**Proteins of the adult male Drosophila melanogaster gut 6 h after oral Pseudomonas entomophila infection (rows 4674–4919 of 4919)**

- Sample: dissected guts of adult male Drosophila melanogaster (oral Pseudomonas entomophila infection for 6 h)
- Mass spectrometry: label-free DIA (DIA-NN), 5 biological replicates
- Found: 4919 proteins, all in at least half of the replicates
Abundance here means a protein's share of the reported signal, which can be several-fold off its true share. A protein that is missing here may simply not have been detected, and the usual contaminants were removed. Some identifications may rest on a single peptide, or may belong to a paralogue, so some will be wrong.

| symbol | description | organism | share (ppm) | detected in |
| --- | --- | --- | --- | --- |
| Las | Lipoyl synthase, mitochondrial | Drosophila melanogaster | 4.5 | 5/5 |
| crok | UPAR/Ly6 domain-containing protein crok | Drosophila melanogaster | 4.5 | 3/5 |
| Hap40 | GH09650p | Drosophila melanogaster | 4.5 | 5/5 |
| Hgsnat | Heparan-alpha-glucosaminide N-acetyltransferase, isoform A | Drosophila melanogaster | 4.5 | 4/5 |
| spin | Protein spinster | Drosophila melanogaster | 4.5 | 4/5 |
| Dmel\CG6330 | GH09623p | Drosophila melanogaster | 4.5 | 5/5 |
| PDCD-5 | GEO07442p1 | Drosophila melanogaster | 4.5 | 4/5 |
| Ugt35E1 | UDP-glucuronosyltransferase | Drosophila melanogaster | 4.5 | 5/5 |
| Rnmt | mRNA cap guanine-N(7) methyltransferase | Drosophila melanogaster | 4.5 | 4/5 |
| l(3)72Dp | Folate gamma-glutamyl hydrolase | Drosophila melanogaster | 4.5 | 5/5 |
| Tmf | FI19713p1 | Drosophila melanogaster | 4.5 | 5/5 |
| Dmel\CG5516 | RE18415p | Drosophila melanogaster | 4.4 | 5/5 |
| Gprk2 | G protein-coupled receptor kinase 2 | Drosophila melanogaster | 4.4 | 5/5 |
| Prp16 | RNA helicase | Drosophila melanogaster | 4.4 | 5/5 |
| NetA | Netrin-A | Drosophila melanogaster | 4.4 | 5/5 |
| PIG-L | N-acetylglucosaminylphosphatidylinositol deacetylase | Drosophila melanogaster | 4.4 | 4/5 |
| Dmel\CG10286 | GH12023p | Drosophila melanogaster | 4.4 | 3/5 |
| RluA-2 | Pseudouridylate synthase RPUSD2 | Drosophila melanogaster | 4.4 | 5/5 |
| mnmA | tRNA-specific 2-thiouridylase MnmA | Pseudomonas entomophila | 4.4 | 4/5 |
| Dmel\CG30197 | GEO08105p1 | Drosophila melanogaster | 4.4 | 5/5 |
| Dmel\CG14435 | E3 ubiquitin-protein ligase ZNRF1 | Drosophila melanogaster | 4.4 | 5/5 |
| truB | tRNA pseudouridine synthase B | Pseudomonas entomophila | 4.4 | 4/5 |
| Eato | Engulfment ABC transporter in the ovary, isoform B | Drosophila melanogaster | 4.4 | 5/5 |
| Dmel\CG43736 | Uncharacterized protein, isoform I | Drosophila melanogaster | 4.3 | 4/5 |
| csw | Tyrosine-protein phosphatase corkscrew | Drosophila melanogaster | 4.3 | 5/5 |
| Sas10 | Something about silencing protein 10 | Drosophila melanogaster | 4.3 | 5/5 |
| Dmel\CG7246 | RE67794p | Drosophila melanogaster | 4.3 | 5/5 |
| Dmel\CG2875 | LD21615p | Drosophila melanogaster | 4.3 | 4/5 |
| Rlb1 | Rlb1 | Drosophila melanogaster | 4.3 | 5/5 |
| sdt | Stardust, isoform G | Drosophila melanogaster | 4.2 | 5/5 |
| Dmel\CG11699 | Transmembrane protein 242 | Drosophila melanogaster | 4.2 | 5/5 |
| Pgant2 | Polypeptide N-acetylgalactosaminyltransferase 2 | Drosophila melanogaster | 4.2 | 3/5 |
| Dmel\CG1317 | RING-type E3 ubiquitin transferase | Drosophila melanogaster | 4.2 | 3/5 |
| Pcif1 | FI17508p1 | Drosophila melanogaster | 4.2 | 5/5 |
| Mcm6 | DNA replication licensing factor Mcm6 | Drosophila melanogaster | 4.2 | 4/5 |
| Ulp1 | GH15225p | Drosophila melanogaster | 4.2 | 3/5 |
| Cwc25 | Cwc25 | Drosophila melanogaster | 4.2 | 3/5 |
| Dmel\CG15445 | LD38858p | Drosophila melanogaster | 4.1 | 4/5 |
| KrT95D | Krueppel target at 95D, isoform A | Drosophila melanogaster | 4.1 | 5/5 |
| cg5800 | RNA helicase | Drosophila melanogaster | 4.1 | 3/5 |
| mbm | Protein mushroom body miniature | Drosophila melanogaster | 4.1 | 5/5 |
| SP170 | Peptidase S1 domain-containing protein | Drosophila melanogaster | 4.1 | 4/5 |
| Alg14 | ALG14, UDP-N-acetylglucosaminyltransferase subunit | Drosophila melanogaster | 4.1 | 5/5 |
| Shark | Tyrosine-protein kinase Shark | Drosophila melanogaster | 4.1 | 5/5 |
| anon-WO0140519.52 | LD28380p | Drosophila melanogaster | 4.1 | 5/5 |
| Dmel\CG10874 | Uncharacterized protein, isoform D | Drosophila melanogaster | 4 | 3/5 |
| Dmel\CG2921 | Sugar phosphate phosphatase | Drosophila melanogaster | 4 | 5/5 |
| sno | Protein strawberry notch | Drosophila melanogaster | 4 | 3/5 |
| Nrx-IV | Neurexin-4 | Drosophila melanogaster | 4 | 3/5 |
| CG13812 | Uncharacterized protein, isoform C | Drosophila melanogaster | 4 | 3/5 |
| Dmel\CG5746 | RH13835p | Drosophila melanogaster | 4 | 5/5 |
| Larp7 | La-related protein 7 | Drosophila melanogaster | 4 | 3/5 |
| Rbpn-5 | LD23155p | Drosophila melanogaster | 4 | 5/5 |
| l(2)34Fc | Defense protein l(2)34Fc | Drosophila melanogaster | 4 | 4/5 |
| px | Plexus, isoform A | Drosophila melanogaster | 4 | 5/5 |
| Dmel\CG11123 | RH42110p | Drosophila melanogaster | 4 | 5/5 |
| elav | Protein elav | Drosophila melanogaster | 4 | 4/5 |
| Dmel\CG34284 | HDC14388 | Drosophila melanogaster | 4 | 3/5 |
| Ppm1 | protein-serine/threonine phosphatase | Drosophila melanogaster | 4 | 3/5 |
| jim | Jim, isoform F | Drosophila melanogaster | 4 | 4/5 |
| CG15785 | Uncharacterized protein, isoform C | Drosophila melanogaster | 3.9 | 5/5 |
| pes | Protein peste | Drosophila melanogaster | 3.9 | 4/5 |
| east | EG:133E12.4 protein | Drosophila melanogaster | 3.9 | 5/5 |
| Dmel\CG6409 | GH07049p | Drosophila melanogaster | 3.9 | 4/5 |
| Snap25 | Synaptosomal-associated protein 25 | Drosophila melanogaster | 3.9 | 3/5 |
| Pof | Protein painting of fourth | Drosophila melanogaster | 3.9 | 3/5 |
| Dmel\CG8726 | PX domain-containing protein kinase-like protein | Drosophila melanogaster | 3.9 | 3/5 |
| Dmel\CG7582 | lysoplasmalogenase | Drosophila melanogaster | 3.9 | 3/5 |
| Dmel\CG15747 | FI21110p1 | Drosophila melanogaster | 3.9 | 5/5 |
| SP191 | AT20289p | Drosophila melanogaster | 3.9 | 3/5 |
| pn | EG:152A3.5 protein (Fbgn0003116 | Drosophila melanogaster | 3.8 | 5/5 |
| Motor | Protein movement modulator | Drosophila melanogaster | 3.8 | 5/5 |
| Bem46 | Bem46 | Drosophila melanogaster | 3.8 | 5/5 |
| Dmel\CG3662 | Integral membrane protein 2 | Drosophila melanogaster | 3.8 | 3/5 |
| Dmel\CG15674 | Uncharacterized protein, isoform A | Drosophila melanogaster | 3.8 | 3/5 |
| AC | GH08173p | Drosophila melanogaster | 3.7 | 5/5 |
| Ace | Acetylcholinesterase | Drosophila melanogaster | 3.7 | 5/5 |
| ltl | FI03225p | Drosophila melanogaster | 3.7 | 3/5 |
| BcDNA:GH03108 | DnaJ homolog subfamily C member 21 | Drosophila melanogaster | 3.7 | 5/5 |
| Idi | Isopentenyl-diphosphate Delta-isomerase | Drosophila melanogaster | 3.6 | 4/5 |
| dapF | Diaminopimelate epimerase | Pseudomonas entomophila | 3.6 | 5/5 |
| Tcs4 | Probable tRNA N6-adenosine threonylcarbamoyltransferase, mitochondrial | Drosophila melanogaster | 3.6 | 3/5 |
| Lipt1 | LD05679p | Drosophila melanogaster | 3.6 | 3/5 |
| cold | UPAR/Ly6 domain-containing protein cold | Drosophila melanogaster | 3.6 | 5/5 |
| CG33124-PB | Sodium-coupled monocarboxylate transporter 1 | Drosophila melanogaster | 3.6 | 5/5 |
| Piezo | Piezo-type mechanosensitive ion channel component | Drosophila melanogaster | 3.6 | 5/5 |
| FBpp0074674 | FI21813p1 | Drosophila melanogaster | 3.6 | 3/5 |
| Pldn | Biogenesis of lysosome-related organelles complex 1 subunit 6 | Drosophila melanogaster | 3.6 | 3/5 |
| Max | Protein max | Drosophila melanogaster | 3.6 | 3/5 |
| Nca | Neurocalcin homolog | Drosophila melanogaster | 3.6 | 4/5 |
| Tango9 | LP09696p | Drosophila melanogaster | 3.6 | 4/5 |
| trpD | Anthranilate phosphoribosyltransferase | Pseudomonas entomophila | 3.5 | 3/5 |
| Dmel\CG7542 | AT07769p | Drosophila melanogaster | 3.5 | 3/5 |
| Dmel\CG33235 | Uncharacterized protein | Drosophila melanogaster | 3.5 | 3/5 |
| Dmel\CG9578 | TIP41-like protein | Drosophila melanogaster | 3.5 | 5/5 |
| RIOK2 | Non-specific serine/threonine protein kinase | Drosophila melanogaster | 3.5 | 4/5 |
| Dmel\CG5376 | Uncharacterized protein | Drosophila melanogaster | 3.5 | 4/5 |
| hflD | High frequency lysogenization protein HflD homolog | Pseudomonas entomophila | 3.4 | 3/5 |
| Noc3 | Nucleolar complex protein 3 | Drosophila melanogaster | 3.4 | 3/5 |
| hep | Dual specificity mitogen-activated protein kinase kinase hemipterous | Drosophila melanogaster | 3.4 | 4/5 |
| GatA | Glutamyl-tRNA(Gln) amidotransferase subunit A, mitochondrial | Drosophila melanogaster | 3.4 | 4/5 |
| Cul5 | Cullin 5 | Drosophila melanogaster | 3.4 | 3/5 |
| Dmel\CG13324 | Salivary secreted peptide | Drosophila melanogaster | 3.4 | 3/5 |
| Dronc | Caspase Dronc | Drosophila melanogaster | 3.4 | 4/5 |
| Rgp1 | Uncharacterized protein, isoform D | Drosophila melanogaster | 3.4 | 4/5 |
| CT7856 | RE68558p | Drosophila melanogaster | 3.4 | 5/5 |
| Rabex-5 | Rabaptin-5-associated exchange factor for Rab5 | Drosophila melanogaster | 3.4 | 4/5 |
| beag | Beag | Drosophila melanogaster | 3.3 | 5/5 |
| brun | Protein brunelleschi | Drosophila melanogaster | 3.3 | 5/5 |
| Cdk9 | Cyclin-dependent kinase 9 | Drosophila melanogaster | 3.3 | 5/5 |
| kz | Probable ATP-dependent RNA helicase kurz | Drosophila melanogaster | 3.3 | 4/5 |
| csul | Protein arginine N-methyltransferase 5 | Drosophila melanogaster | 3.3 | 4/5 |
| Dmel\CG13124 | LP20791p | Drosophila melanogaster | 3.2 | 5/5 |
| fh | Frataxin homolog, mitochondrial | Drosophila melanogaster | 3.2 | 3/5 |
| Hsp23 | Heat shock protein 23 | Drosophila melanogaster | 3.2 | 3/5 |
| SP99 | trypsin | Drosophila melanogaster | 3.2 | 3/5 |
| Tango14 | Ditrans,polycis-polyprenyl diphosphate synthase ((2E,6E)-farnesyldiphosphate specific) | Drosophila melanogaster | 3.2 | 3/5 |
| Impbeta11 | Importin beta11 | Drosophila melanogaster | 3.1 | 4/5 |
| FoxK | Forkhead box K, isoform N | Drosophila melanogaster | 3.1 | 3/5 |
| Dmel\CG42564 | SCP domain-containing protein | Drosophila melanogaster | 3.1 | 3/5 |
| Rbbp5 | Retinoblastoma-binding protein 5 homolog | Drosophila melanogaster | 3.1 | 5/5 |
| BEST:LD29336 | CG8326-PA | Drosophila melanogaster | 3.1 | 3/5 |
| Dmel\CG11791 | GH19563p | Drosophila melanogaster | 3.1 | 4/5 |
| BcDNA:RH04491 | RH04491p | Drosophila melanogaster | 3 | 4/5 |
| foi | Zinc transporter foi | Drosophila melanogaster | 3 | 5/5 |
| SIDL | Trafficking protein particle complex subunit 10 | Drosophila melanogaster | 3 | 5/5 |
| Dmel\CG4291 | FI17537p1 | Drosophila melanogaster | 3 | 3/5 |
| rnhA | Ribonuclease H | Pseudomonas entomophila | 3 | 5/5 |
| BP1077 | HDC03337 | Drosophila melanogaster | 3 | 5/5 |
| CG7457 | Tonsoku-like protein | Drosophila melanogaster | 3 | 3/5 |
| dHYPK | GEO07882p1 | Drosophila melanogaster | 3 | 5/5 |
| Dmel\CG9702 | Uncharacterized protein, isoform A | Drosophila melanogaster | 3 | 5/5 |
| Cyp6v1 | Probable cytochrome P450 6v1 | Drosophila melanogaster | 3 | 5/5 |
| Nost | Nostrin, isoform H | Drosophila melanogaster | 3 | 4/5 |
| Septin4 | Septin | Drosophila melanogaster | 2.9 | 4/5 |
| Dmel\CG31705 | BcDNA.GH07269 | Drosophila melanogaster | 2.9 | 3/5 |
| Nep3 | Neprilysin-3 | Drosophila melanogaster | 2.9 | 5/5 |
| Dmel\CG13016 | FI21814p1 | Drosophila melanogaster | 2.9 | 4/5 |
| Nrt | Neurotactin | Drosophila melanogaster | 2.9 | 5/5 |
| simj | Simjang, isoform E | Drosophila melanogaster | 2.8 | 5/5 |
| Dmel\CG14442 | Uncharacterized protein, isoform A | Drosophila melanogaster | 2.8 | 4/5 |
| pk | Protein prickle | Drosophila melanogaster | 2.8 | 4/5 |
| CG1657 | Receptor-mediated endocytosis protein 6 homolog | Drosophila melanogaster | 2.7 | 5/5 |
| Jhbp1 | Juvenile hormone binding protein 1 | Drosophila melanogaster | 2.7 | 3/5 |
| Dmel\CG11523 | GEO05133p1 | Drosophila melanogaster | 2.7 | 5/5 |
| PNUTS | Phosphatase 1 nuclear targeting subunit, isoform D | Drosophila melanogaster | 2.7 | 5/5 |
| Sfp78E | Seminal fluid protein 78E, isoform B | Drosophila melanogaster | 2.7 | 3/5 |
| Dmel\CG11178 | LD19061p | Drosophila melanogaster | 2.6 | 4/5 |
| Dmel\CG34034 | Uncharacterized protein | Drosophila melanogaster | 2.6 | 5/5 |
| Dmel\CG13252 | VWFC domain-containing protein | Drosophila melanogaster | 2.6 | 3/5 |
| xseA | Exodeoxyribonuclease 7 large subunit | Pseudomonas entomophila | 2.6 | 3/5 |
| senju | UDP-galactose transporter senju | Drosophila melanogaster | 2.6 | 4/5 |
| raw | Raw, isoform A | Drosophila melanogaster | 2.6 | 3/5 |
| Dmel\CG34301 | GEO11065p1 | Drosophila melanogaster | 2.6 | 3/5 |
| Rel | Nuclear factor NF-kappa-B p110 subunit | Drosophila melanogaster | 2.6 | 5/5 |
| Su(var)2-10 | Suppressor of variegation 2-10, isoform I | Drosophila melanogaster | 2.6 | 3/5 |
| thetaTry | Trypsin theta | Drosophila melanogaster | 2.6 | 3/5 |
| Dmel\CG13671 | GH24192p | Drosophila melanogaster | 2.5 | 4/5 |
| VhaAC45RP | VhaAC45-related protein, isoform B | Drosophila melanogaster | 2.5 | 4/5 |
| CanB2 | Calcineurin subunit B type 2 | Drosophila melanogaster | 2.5 | 3/5 |
| CycH | Cyclin-H | Drosophila melanogaster | 2.5 | 4/5 |
| mim | Missing-in-metastasis, isoform F | Drosophila melanogaster | 2.5 | 5/5 |
| anon-WO0140519.53 | FI21268p1 | Drosophila melanogaster | 2.5 | 3/5 |
| Dmel\CG7379 | Inhibitor of growth protein | Drosophila melanogaster | 2.5 | 3/5 |
| uzip | Protein unzipped | Drosophila melanogaster | 2.5 | 3/5 |
| Prosap | LD13733p | Drosophila melanogaster | 2.5 | 5/5 |
| Ddc | Aromatic-L-amino-acid decarboxylase | Drosophila melanogaster | 2.4 | 3/5 |
| Snx21 | LD12265p | Drosophila melanogaster | 2.4 | 4/5 |
| Pkcdelta | Putative protein kinase C delta type homolog | Drosophila melanogaster | 2.4 | 3/5 |
| Rpp25 | FI09323p | Drosophila melanogaster | 2.4 | 4/5 |
| RnrS | Ribonucleoside-diphosphate reductase subunit M2 | Drosophila melanogaster | 2.4 | 3/5 |
| Sys1 | Protein SYS1 homolog | Drosophila melanogaster | 2.3 | 3/5 |
| EG:103E12.3 | Glycosyltransferase family 92 protein | Drosophila melanogaster | 2.3 | 3/5 |
| Hsp70Ab/Hsp70Aa | Major heat shock 70 kDa protein Ab | Drosophila melanogaster | 2.3 | 3/5 |
| Dmel\CG9961 | Phosphoglycerate kinase | Drosophila melanogaster | 2.3 | 3/5 |
| Gns | SD21168p | Drosophila melanogaster | 2.3 | 3/5 |
| mutS | DNA mismatch repair protein MutS | Pseudomonas entomophila | 2.3 | 3/5 |
| Vps11 | Vacuolar protein sorting-associated protein 11 homolog | Drosophila melanogaster | 2.3 | 5/5 |
| Alas | 5-aminolevulinate synthase | Drosophila melanogaster | 2.3 | 5/5 |
| Mrm2 | rRNA methyltransferase 2, mitochondrial | Drosophila melanogaster | 2.2 | 4/5 |
| Helz | Helicase with zinc finger, isoform B | Drosophila melanogaster | 2.2 | 5/5 |
| Dmel\CG15525 | MIP04834p | Drosophila melanogaster | 2.2 | 5/5 |
| Saysd1 | SAYSvFN domain-containing protein 1 | Drosophila melanogaster | 2.2 | 3/5 |
| EMSY | BRCA2-interacting transcriptional repressor EMSY | Drosophila melanogaster | 2.2 | 4/5 |
| LpR1 | Lipophorin receptor 1, isoform K | Drosophila melanogaster | 2.2 | 5/5 |
| Tlk | Tousled-like kinase, isoform G | Drosophila melanogaster | 2.2 | 5/5 |
| mltF | Membrane-bound lytic murein transglycosylase F | Pseudomonas entomophila | 2.2 | 3/5 |
| mgl | Megalin, isoform A | Drosophila melanogaster | 2.2 | 3/5 |
| aroK | Shikimate kinase | Pseudomonas entomophila | 2.1 | 4/5 |
| Pcd | Pterin-4-alpha-carbinolamine dehydratase | Drosophila melanogaster | 2 | 3/5 |
| MED23 | Mediator of RNA polymerase II transcription subunit 23 | Drosophila melanogaster | 2 | 5/5 |
| Rcd2 | RE54525p | Drosophila melanogaster | 2 | 4/5 |
| mib1 | E3 ubiquitin-protein ligase mind-bomb | Drosophila melanogaster | 2 | 4/5 |
| Sfp51E | Seminal fluid protein 51E | Drosophila melanogaster | 2 | 3/5 |
| aru | Arouser, isoform A | Drosophila melanogaster | 2 | 3/5 |
| D19B | D19B | Drosophila melanogaster | 2 | 3/5 |
| stv | Starvin, isoform E | Drosophila melanogaster | 1.9 | 3/5 |
| Dmel\CG14971 | FI19868p1 | Drosophila melanogaster | 1.9 | 3/5 |
| CG3857 | Protein SMG9 | Drosophila melanogaster | 1.9 | 4/5 |
| Lamtor3 | Ragulator complex protein LAMTOR3 homolog | Drosophila melanogaster | 1.9 | 3/5 |
| Dmel\CG10809 | Ankyrin repeat domain-containing protein 54 | Drosophila melanogaster | 1.9 | 5/5 |
| morgue | E2 ubiquitin-conjugating enzyme | Drosophila melanogaster | 1.8 | 3/5 |
| Pen | Importin subunit alpha | Drosophila melanogaster | 1.8 | 3/5 |
| Dmel\CG13048 | Uncharacterized protein, isoform A | Drosophila melanogaster | 1.8 | 3/5 |
| Dmel\CG1142 | RE53401p | Drosophila melanogaster | 1.8 | 5/5 |
| Chsy | Hexosyltransferase | Drosophila melanogaster | 1.8 | 4/5 |
| Dmel\CG31140 | Diacylglycerol kinase | Drosophila melanogaster | 1.8 | 3/5 |
| Start1 | Steroidogenic acute regulatory protein-like | Drosophila melanogaster | 1.7 | 4/5 |
| Dnz1 | Palmitoyltransferase | Drosophila melanogaster | 1.7 | 3/5 |
| Eip63E | Ecdysone-induced protein 63E, isoform N | Drosophila melanogaster | 1.7 | 4/5 |
| Dmel\CG42488 | Transmembrane protein 141 | Drosophila melanogaster | 1.7 | 4/5 |
| Vps25 | Vacuolar protein-sorting-associated protein 25 | Drosophila melanogaster | 1.7 | 4/5 |
| Usp12-46 | Ubiquitin carboxyl-terminal hydrolase 12/46 homolog | Drosophila melanogaster | 1.7 | 5/5 |
| D19A | D19A | Drosophila melanogaster | 1.7 | 3/5 |
| rnc | Ribonuclease 3 | Pseudomonas entomophila | 1.6 | 5/5 |
| barc | Barricade, isoform A | Drosophila melanogaster | 1.6 | 4/5 |
| Dmel\CG16717 | Metallophos domain-containing protein | Drosophila melanogaster | 1.6 | 5/5 |
| cysS | Cysteine--tRNA ligase | Pseudomonas entomophila | 1.6 | 3/5 |
| to | Protein takeout | Drosophila melanogaster | 1.5 | 3/5 |
| MED24 | Mediator of RNA polymerase II transcription subunit 24 | Drosophila melanogaster | 1.5 | 3/5 |
| CUT8 | FI02826p | Drosophila melanogaster | 1.5 | 3/5 |
| Cpr64Ad | Cuticular protein 64Ad | Drosophila melanogaster | 1.5 | 3/5 |
| Adcy1 | Adenylate cyclase 1 | Drosophila melanogaster | 1.4 | 3/5 |
| vir-1 | FI07211p | Drosophila melanogaster | 1.3 | 3/5 |
| park | E3 ubiquitin-protein ligase parkin | Drosophila melanogaster | 1.3 | 3/5 |
| nrdR | Transcriptional repressor NrdR | Pseudomonas entomophila | 1.2 | 3/5 |
| A16 | LD10135p | Drosophila melanogaster | 1.2 | 3/5 |
| CG9630 | Probable ATP-dependent RNA helicase DDX55 homolog | Drosophila melanogaster | 1.2 | 3/5 |
| fz2 | Frizzled-2 | Drosophila melanogaster | 1.1 | 4/5 |
| IntS14 | Integrator complex subunit 14 | Drosophila melanogaster | 1.1 | 4/5 |
| Rlip | RalA-binding protein 1 | Drosophila melanogaster | 1.1 | 3/5 |
| Pfdn4 | Probable prefoldin subunit 4 | Drosophila melanogaster | 1.1 | 3/5 |
| Mnt | Mnt, isoform I | Drosophila melanogaster | 1 | 3/5 |
| NKAIN | Sodium/potassium-transporting ATPase subunit beta-1-interacting protein | Drosophila melanogaster | 0.97 | 3/5 |
| Pi3K92E | PI-3 kinase | Drosophila melanogaster | 0.87 | 3/5 |
| Dmel\CG2247 | LD23158p | Drosophila melanogaster | 0.8 | 3/5 |
| Dmel\CG30389 | Uncharacterized protein, isoform E | Drosophila melanogaster | 0.77 | 3/5 |
| Dmel\CG42487 | Uncharacterized protein | Drosophila melanogaster | 0.77 | 3/5 |
| Cyp4ac2 | Probable cytochrome P450 4ac2 | Drosophila melanogaster | 0.76 | 3/5 |
| GalT4 | LD29807p | Drosophila melanogaster | 0.72 | 3/5 |
| CG5645 | Protein KRI1 homolog | Drosophila melanogaster | 0.62 | 3/5 |
| Dmel\CG10581 | IP06402p | Drosophila melanogaster | 0.54 | 3/5 |
| MICU1 | Calcium uptake protein 1 homolog, mitochondrial | Drosophila melanogaster | 0.49 | 3/5 |
| Map60 | LD02709p | Drosophila melanogaster | 0.42 | 3/5 |
| Gnmt | Glycine N-methyltransferase | Drosophila melanogaster | 0.33 | 4/5 |
| PGRP-LF | Peptidoglycan-recognition protein LF | Drosophila melanogaster | 0.23 | 3/5 |